Chlorocebus sabaeus YES1 – Tyrosine-protein kinase

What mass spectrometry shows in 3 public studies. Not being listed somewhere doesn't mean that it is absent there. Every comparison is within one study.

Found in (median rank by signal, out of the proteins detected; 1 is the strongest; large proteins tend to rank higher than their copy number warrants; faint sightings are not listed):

- Vero E6 cells	rank 1800 of 6100 (1 study)
- COS-7 cells	rank 2300 of 7900 (1 study)
- Vero E6 cells (Chlorocebus sabaeus with Severe acute respiratory syndrome coronavirus 2)	rank 2100 of 5300 (2 studies, 1500 to 2600)